Mus musculus Tomm6 – Mitochondrial import receptor subunit TOM6 homolog

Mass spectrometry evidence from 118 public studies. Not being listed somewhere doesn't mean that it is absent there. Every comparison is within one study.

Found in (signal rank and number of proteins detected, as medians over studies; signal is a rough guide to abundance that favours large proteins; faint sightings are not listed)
- Hepa 1-6 cells; no. 430 of 4500 (1 study)
- corpus callosum; no. 880 of 4500 (1 study)
- intestinal crypt (Paneth cell-enriched); no. 440 of 1000 (1 study)
- intestinal smooth muscle; no. 440 of 960 (1 study)
- intestine; no. 1300 of 7800 (2 studies, 1000 to 1600)
- intestinal villus; no. 490 of 1000 (1 study)
- granulosa cells; no. 920 of 3200 (1 study)
- left ventricle; no. 1200 of 4800 (3 studies, 1000 to 2600)
- small intestine; no. 1400 of 6900 (1 study)
- right ventricle; no. 1200 of 4900 (3 studies, 920 to 2000)
- RAW264.7 cells; no. 1200 of 3600 (2 studies, 730 to 1700)
- astrocytes; no. 1700 of 6800 (2 studies, 1100 to 2200)
- Purkinje cells; no. 1100 of 2600 (1 study)
- spleen; no. 2000 of 8300 (3 studies, 1400 to 3000)
- BV-2 cells; no. 1900 of 7100 (2 studies, 1000 to 2800)
- primary myoblasts; no. 1800 of 6000 (1 study)
- immortalized bone marrow-derived macrophages; no. 1400 of 3500 (3 studies, 840 to 1700)
- Y1 cells; no. 1500 of 3400 (1 study)
- embryonic fibroblasts; no. 1900 of 6000 (6 studies, 860 to 4900)
- stomach; no. 2300 of 8000 (2 studies, 1700 to 2800)
- GT1-7 cells; no. 1700 of 4200 (1 study)
- IMG microglial cells; no. 2300 of 7700 (2 studies, 1600 to 3000)
- heart; no. 1800 of 4300 (14 studies, middle half 1400 to 2300)
- RIL-175 cells; no. 1200 of 1900 (1 study)
- skeletal muscle fibers; no. 1200 of 1800 (1 study)
- colon; no. 2800 of 9400 (2 studies, 1400 to 4100)
- intestinal organoids; no. 2200 of 5300 (2 studies, 1200 to 3100)
- gonadal white adipocytes; no. 2700 of 7600 (1 study)
- striatum; no. 2300 of 5700 (3 studies, 1400 to 3300)
- blastocyst; no. 2100 of 4300 (2 studies, 1900 to 2200)
- dentate gyrus; no. 2200 of 4700 (1 study)
- brown adipose tissue; no. 2100 of 4300 (4 studies, 1000 to 3400)
- left atrium; no. 2400 of 5500 (1 study)
- CD4+ T cells; no. 2500 of 5900 (2 studies, 2400 to 2500)
- heart left ventricle; no. 2200 of 4200 (1 study)
- right atrium; no. 2700 of 5500 (1 study)
- embryonic stem cells; no. 2600 of 5000 (10 studies, middle half 1800 to 2900)
- heart infarct border zone; no. 2000 of 2900 (1 study)
- brain; no. 3100 of 6900 (9 studies, middle half 2400 to 3500)
- lung; no. 3500 of 8800 (4 studies, 2900 to 4100)
- embryo; no. 2800 of 5700 (1 study)
- preosteoclasts; no. 2900 of 5600 (1 study)
- head; no. 3000 of 5800 (1 study)
- T cells; no. 3500 of 7400 (1 study)
- hippocampus; no. 3200 of 5800 (5 studies, 100 to 3500)
- cerebellum; no. 3100 of 5100 (2 studies, 2400 to 3800)
- lung tumor; no. 3400 of 5500 (1 study)
- mIMCD-3 cells; no. 3100 of 4700 (1 study)
- NIH-3T3 cells; no. 3200 of 4900 (1 study)
- anterior presomitic mesoderm; no. 4300 of 7800 (1 study)
- bone marrow-derived macrophages; no. 4100 of 7200 (2 studies, 3200 to 5000)
- cytotoxic T cells; no. 3800 of 6000 (1 study)
- somites; no. 4300 of 7800 (1 study)
- cerebral cortex; no. 3900 of 6300 (3 studies, 2300 to 4600)
- posterior presomitic mesoderm; no. 4500 of 7800 (1 study)
- microglia; no. 4500 of 7400 (3 studies, 2100 to 4800)
- CD8+ T cells; no. 4300 of 6400 (2 studies, 4000 to 4600)
- MIN6 cells; no. 5100 of 8300 (1 study)
- spermatogonia; no. 5100 of 7300 (1 study)
- spinal cord macrophages; no. 5700 of 8400 (1 study)

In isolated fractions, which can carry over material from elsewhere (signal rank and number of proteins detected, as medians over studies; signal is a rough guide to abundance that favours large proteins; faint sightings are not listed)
- GT1-7 cells, mitochondria; no. 670 of 3400 (1 study)
- GT1-7 cells, light organelle pellet; no. 950 of 3500 (1 study)
- hippocampus, synaptosomes; no. 1300 of 5000 (1 study)

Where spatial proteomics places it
- mitochondrion; liver, E14TG2a cells

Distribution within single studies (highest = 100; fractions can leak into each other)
- BV-2 cells 100, microglia 13
- fractions of 4T1 cells: blebbisomes 100, 2800 g pellet 81, motile vesicles 59, large extracellular vesicles 13

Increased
- activated vs naive — primary B cells from mouse lymph nodes — quantified only in Activated control (n=3)
- blastocyst vs full-grown oocyte — blastocysts from C57BL/6J female x PWK/PhJ male mice, cultured in vitro from 8-cell embryos vs full-grown oocytes of C57BL/6J female mice — quantified only in Blastocyst (n=2)
- 12 weeks high-fat diet vs chow diet, in wild type — brown adipose tissue of mice — 1.3× (n=4)
- Zbed6 knockout vs wild type — C2C12 mouse myoblast cells — 2.2×
- LPS (24 h) vs untreated — immortalized mouse macrophages (wild type) — 2.1× (n=3)
- valinomycin with oleic acid vs valinomycin alone — mouse NIH-3T3 fibroblasts — quantified only in Valinomycin + oleic acid (n=3)
- cold (5 °C) vs thermoneutral (30 °C), 3 weeks — subcutaneous white adipose tissue of male C57BL/6J mice — 1.8× (n=5)

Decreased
- Myc knockout vs control — splenic follicular B cells from mice, sorted and activated in culture with anti-IgM and IL-4 for 24 h — quantified only in Control (n=3)
- mTOR inhibitor (5 days) vs normal E4.5 — single pre-implantation mouse embryos — 3.8× (n=4)
- Usp30 knockout vs wild type, IL-2 maintained — in vitro activated cytotoxic T lymphocytes from mouse, maintained in IL-2 — 5.4× (n=4)
- Usp30 knockout vs wild type, both restimulated with anti-CD3 for 4.5 h — in vitro activated cytotoxic T lymphocytes from mouse, maintained in IL-2 — 4.6× (n=4)
- Neisseria OMVs (50 µg/mL, 24 h) vs PBS — mouse macrophages in culture — 1.8× (n=3)
- Pkp2 conditional knockout vs control — right ventricle of mice — 1.5× (n=5)
- high-fat diet, L-NAME and chronic hypoxia vs standard chow diet — right ventricle of adult mice — 2.2× (n=4)
- round spermatids vs late diplotene spermatocytes — sorted male germ cells from mouse testis — 1.9× (n=3)

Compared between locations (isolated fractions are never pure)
- MoVes vs small EVs — extracellular vesicles from mouse 4T1 breast cancer cells — quantified only in MoVes (n=3)
- MoVes vs large EVs — extracellular vesicles from mouse 4T1 breast cancer cells — 3.9× higher (n=3)
- kidney vs liver, ZT4 — Mus musculus nuclear extract — 1.8× higher (n=3)
- right atrium vs right ventricle — heart tissue of mice — 1.7× lower (n=3)